**EOG090X0AUC (EOG090X0AUC) in Daphnia magna**

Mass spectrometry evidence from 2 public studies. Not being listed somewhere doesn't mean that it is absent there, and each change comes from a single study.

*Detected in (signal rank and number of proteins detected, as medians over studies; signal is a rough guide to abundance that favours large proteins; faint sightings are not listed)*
gut: rank 550 of 5000 (1 study)
whole body: rank 570 of 4400 (1 study)
whole organism: rank 550 of 2300 (1 study)